== AT3g15940/MVC8_7 (1g52420) in Arabidopsis thaliana ==

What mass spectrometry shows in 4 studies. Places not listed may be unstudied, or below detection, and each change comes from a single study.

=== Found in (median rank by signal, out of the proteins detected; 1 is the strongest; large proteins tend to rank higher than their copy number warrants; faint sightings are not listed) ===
seed; rank 4000 of 7800 (1 study)
whole plant; rank 7300 of 10000 (1 study)

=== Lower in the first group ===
seeds of Arabidopsis thaliana accession Col-0; imbibed (48 h) vs after-ripened seeds, monosomal fraction: 6.1x (n=3)

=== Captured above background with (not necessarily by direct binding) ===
streptavidin pull-downs from roots of Arabidopsis thaliana seedlings fed biotin; CASP1-TurboID vs plasma membrane TurboID (SYP122): quantified only in CASP1-TurboID (n=3)